**Fjoh_0644 – Biotin carboxylase in Flavobacterium johnsoniae**

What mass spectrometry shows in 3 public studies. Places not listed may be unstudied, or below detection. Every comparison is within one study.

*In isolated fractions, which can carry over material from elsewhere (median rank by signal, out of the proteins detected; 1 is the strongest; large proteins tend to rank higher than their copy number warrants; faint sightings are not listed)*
• cultured cells, soluble fraction | #220 of 2400 (1 study)
• cultured cells, outer membrane | #250 of 1800 (1 study)
• cultured cells, membranes | #270 of 1700 (2 studies, 150 to 390)